## Fbxo7 F-box only protein 7 in Mus musculus

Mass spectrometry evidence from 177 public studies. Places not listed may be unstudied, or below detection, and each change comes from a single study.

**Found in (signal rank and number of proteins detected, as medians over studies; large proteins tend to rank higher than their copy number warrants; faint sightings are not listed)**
  nucleus pulposus | rank 1000 of 4300 (1 study)
  reticulocytes | rank 790 of 2000 (1 study)
  2-cell embryo | rank 930 of 2200 (1 study)
  oocytes | rank 1200 of 3600 (5 studies, 380 to 2300)
  1-cell embryo | rank 1000 of 2500 (1 study)
  4-cell embryo | rank 1500 of 3600 (2 studies, 930 to 2000)
  oocytes and preimplantation embryos | rank 1300 of 2600 (1 study)
  late 2-cell embryo | rank 1900 of 5200 (2 studies, 1800 to 2000)
  late 1-cell embryo | rank 1900 of 5200 (2 studies, 1800 to 2100)
  MII oocytes | rank 1900 of 5200 (3 studies, 1100 to 2000)
  8-cell embryo | rank 1700 of 3900 (2 studies, 1100 to 2300)
  round spermatids | rank 2200 of 6100 (2 studies, 1400 to 3000)
  nucleus accumbens | rank 2100 of 5400 (1 study)
  spermatocytes | rank 2400 of 7000 (1 study)
  mast cells | rank 2400 of 6600 (1 study)
  pancreatic islets | rank 2800 of 8400 (3 studies, 2000 to 3500)
  Hepa 1-6 cells | rank 2800 of 7800 (1 study)
  dorsal root ganglion | rank 2800 of 7900 (3 studies, 2700 to 3300)
  full-grown oocytes | rank 1800 of 3200 (2 studies, 950 to 2600)
  testis | rank 2900 of 7800 (4 studies, 2600 to 4500)
  sciatic nerve | rank 2800 of 6700 (4 studies, 2100 to 3500)
  corpus callosum | rank 2600 of 5100 (2 studies, 1900 to 3200)
  spinal cord | rank 2700 of 5400 (2 studies, 2200 to 3300)
  heart | rank 2900 of 5300 (2 studies, 1800 to 3900)
  hypothalamus | rank 3400 of 7100 (3 studies, 2300 to 4200)
  spleen | rank 3600 of 8200 (6 studies, 3100 to 4900)
  liver sinusoidal endothelial cells | rank 3300 of 6500 (1 study)
  brown adipose tissue | rank 3200 of 6000 (4 studies, 2500 to 4900)
  NCU10K cells | rank 2500 of 3600 (1 study)
  cancer-associated fibroblasts | rank 3100 of 5500 (1 study)
  peritoneal macrophages | rank 3400 of 6800 (1 study)
  hippocampus | rank 3300 of 6300 (14 studies, middle half 2800 to 4200)
  B16 cells | rank 3200 of 5600 (1 study)
  frontal cortex | rank 2800 of 4200 (1 study)
  brain | rank 3500 of 6700 (18 studies, middle half 2900 to 4000)
  prefrontal cortex | rank 3500 of 6400 (1 study)
  adipose tissue | rank 3500 of 6500 (1 study)
  γδT17 cells | rank 3400 of 6100 (1 study)
  subcutaneous white adipose tissue | rank 3700 of 6900 (2 studies, 3100 to 4200)
  heart left ventricle | rank 3200 of 5100 (1 study)
  brain endothelial cells | rank 3500 of 6400 (2 studies, 3500 to 3600)
  kidney | rank 3600 of 6700 (9 studies, middle half 2700 to 4600)
  epididymal white adipose tissue | rank 3700 of 6700 (2 studies, 3400 to 3900)
  LM3 cells | rank 3400 of 5800 (1 study)
  striatum | rank 3300 of 5400 (4 studies, 3000 to 4000)
  activated B cells | rank 4100 of 7800 (2 studies, 4000 to 4200)
  cultured microglia | rank 3900 of 7000 (1 study)
  microglia | rank 3900 of 7000 (3 studies, 3500 to 4300)
  CD8+ T cells | rank 3900 of 7100 (5 studies, 2100 to 4800)
  liver | rank 3800 of 6400 (15 studies, middle half 3600 to 4300)
  lung | rank 4200 of 7900 (5 studies, 2200 to 5100)
  NSC-34 cells | rank 3800 of 6300 (1 study)
  neural retina | rank 3500 of 5300 (1 study)
  CD4+ T cells | rank 4000 of 7100 (3 studies, 3700 to 5200)
  cytotoxic T cells | rank 3900 of 6600 (1 study)
  midbrain | rank 3500 of 5100 (1 study)
  LLC cells | rank 3600 of 5500 (1 study)
  astrocytes | rank 4000 of 6800 (2 studies, 3900 to 4200)
  spleen B cells | rank 3600 of 5300 (1 study)
  retina | rank 3600 of 5300 (4 studies, 2600 to 4500)
  BV-2 cells | rank 4200 of 7100 (2 studies, 3600 to 4700)
  lung tumor | rank 3700 of 5500 (1 study)
  small cell lung cancer cells | rank 3700 of 5700 (1 study)
  cortical astrocytes | rank 4000 of 6500 (1 study)
  forebrain | rank 4300 of 7600 (1 study)
  visceral adipose tissue | rank 4700 of 8700 (1 study)
  hippocampal neurons | rank 4500 of 8000 (1 study)
  subcutaneous adipose tissue | rank 4700 of 8700 (1 study)
  ovary | rank 4500 of 7900 (1 study)
  B cells | rank 4200 of 6800 (2 studies, 3900 to 4400)
  blood progenitor cells | rank 4600 of 8300 (1 study)
  spinal cord macrophages | rank 4600 of 8400 (1 study)
  thalamus | rank 4800 of 8800 (1 study)
  spermatogonia | rank 4400 of 7300 (1 study)
  C2C12 cells | rank 4400 of 7200 (1 study)
  jejunum | rank 4500 of 7600 (2 studies, 3800 to 5300)
  lung fibroblasts | rank 4400 of 7100 (1 study)
  B16-F10 cells | rank 4500 of 7400 (1 study)
  embryonic stem cells | rank 4500 of 7200 (1 study)
  thymus | rank 4700 of 7900 (2 studies, 4200 to 5200)
  gonadal white adipocytes | rank 4700 of 7600 (1 study)
  mini-oocytes | rank 4200 of 6000 (1 study)
  IMG microglial cells | rank 4900 of 8100 (1 study)
  spinal cord stem cell cultures | rank 4800 of 7700 (1 study)
  cerebral cortex | rank 4500 of 6800 (7 studies, 3000 to 5200)
  ML-1 cells | rank 4600 of 7000 (1 study)
  splenic red pulp macrophages | rank 4500 of 6400 (1 study)
  cerebellum | rank 4700 of 6900 (1 study)
  bone marrow-derived macrophages | rank 4800 of 7200 (2 studies, 4200 to 5400)
  T cells | rank 5100 of 7400 (1 study)
  glomeruli | rank 5900 of 9700 (1 study)
  stomach | rank 5300 of 7700 (1 study)
  colon epithelial cells | rank 5400 of 7700 (1 study)
  MIN6 cells | rank 5600 of 8300 (1 study)

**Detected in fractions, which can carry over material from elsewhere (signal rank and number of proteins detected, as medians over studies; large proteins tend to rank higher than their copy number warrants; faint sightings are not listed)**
  bone marrow, cytoplasm | rank 2100 of 8000 (1 study)

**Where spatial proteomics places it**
  cytosol | E14TG2a cells
  cytoplasm | liver

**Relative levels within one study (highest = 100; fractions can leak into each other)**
  MII oocytes 100, 4-cell embryo 95, late 2-cell embryo 89, late 1-cell embryo 86, down to blastocyst 25
  sciatic nerve 100, dorsal root ganglion 85, dorsal spinal cord 70, paw skin 32

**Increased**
  4 weeks vs 1 week of age — brain of C57BL/6J mice — 1.7-fold (n=9)
  muscle-specific Taz knockout vs wild type, both on high-fat diet with fish oil — gastrocnemius muscle of adult male mice — 1.6-fold (n=4)
  4 weeks vs 1 week of age — kidney of C57BL/6J mice — 1.9-fold (n=10)
  hepatocyte-specific Atg7 knockout vs control — cytoplasmic fraction of livers from 3-month-old C57BL/6 mice — 5.6-fold
  tirapazamine-resistant subline (kept in 5 µM tirapazamine) vs parental line — mouse MH22a hepatoma cells — 1.5-fold (n=3)
  postnatal day 15 vs day 10 — oocytes isolated from mouse ovaries — 1.8-fold (n=6)
  postnatal day 21 vs day 15 — oocytes isolated from mouse ovaries — 1.7-fold (n=6)

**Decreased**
  activated vs naive — primary B cells from mouse lymph nodes — 2.6-fold (n=3)
  anti-CD40 (40 h) vs naive — B cells purified from lymph nodes of adult C57BL/6 mice — 2-fold (n=3)
  anti-CD40 + IL-4 (40 h) vs naive — B cells purified from lymph nodes of adult C57BL/6 mice — 2-fold (n=3)
  anti-IgM (40 h) vs naive — B cells purified from lymph nodes of adult C57BL/6 mice — 3.3-fold (n=3)
  anti-IgM + anti-CD40 (40 h) vs naive — B cells purified from lymph nodes of adult C57BL/6 mice — 2.6-fold (n=3); this study has 2 more such comparisons
  Compound 27 Elovl1 inhibitor (5 days) vs vehicle — cytoplasmic fraction of bone marrow cells from INR leukemic mice co-cultured with bone marrow endothelial cells — 2.3-fold (n=3)
  Compound 27 Elovl1 inhibitor (7 days) vs vehicle — membrane fraction of bone marrow cells from INR leukemic mice co-cultured with bone marrow endothelial cells — 3-fold (n=3)
  Igf2 GGCT motif deletion vs wild type — C2C12 mouse myoblast cell lysates — 1.6-fold
  CD3/CD28 activation for 24 h vs non-stimulated, empty vector — primary CD4+ T cells from mice transduced with an empty vector — 1.7-fold (n=4)
  CD3/CD28 activation for 48 h vs non-stimulated, empty vector — primary CD4+ T cells from mice transduced with an empty vector — 1.5-fold (n=4)
  CD3/CD28 stimulation for 48 h vs not stimulated, Foxk1 knockout — CD8+ T cells from wild-type mice — 2.1-fold (n=4)
  CYLD-deficient vs wild-type, day 4 of reprogramming — mouse embryonic fibroblasts and early iPSC colonies during reprogramming with Yamanaka factors — quantified only in WT day 4 (n=3)
  120 h vs 0 h — mouse embryonic stem cell-derived gastruloids — quantified only in 0 h (n=3)
  heterozygous Chchd10 mutant knock-in vs wild type — heart tissue of mice — 1.3-fold (n=4)
  wild-type Citrobacter rodentium infection vs uninfected — intestinal epithelial cells isolated from the colon of mice — 1.3-fold (n=2)
  p62 T352A knock-in vs p62 wild type, both with hepatocyte Atg7 knockout — cytoplasmic fraction of livers from 3-month-old C57BL/6 mice — 4.4-fold
  4F mini-oocytes (day 21) vs in vivo fully grown oocytes — oocyte-like cells (mini-oocytes) induced in culture from mouse embryonic stem cells vs fully grown oocytes collected from ovaries of mice — 2.7-fold (n=3)
  8F mini-oocytes (day 21) vs in vivo fully grown oocytes — oocyte-like cells (mini-oocytes) induced in culture from mouse embryonic stem cells vs fully grown oocytes collected from ovaries of mice — 2.7-fold (n=3)
  zygotene vs leptotene spermatocytes — sorted male germ cells from mouse testis — 1.5-fold (n=3)
  NHWD870 (4 mg/kg, 3 weeks) vs untreated — testis of six-week-old male C57 mice — 1.3-fold (n=3)
  Stra8-Cre Rnu11 (U11 snRNA) knockout vs control — testes of postnatal day 14 mice — 1.7-fold (n=3)

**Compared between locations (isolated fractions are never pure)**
  isolated brain endothelial cells vs full brain tissue — Mus musculus — 1.5-fold lower (n=4)
  kidney vs liver, ZT4 — Mus musculus nuclear extract — 2.2-fold higher (n=3)
  kidney vs liver, ZT7 — Mus musculus nuclear extract — 2.4-fold higher (n=3)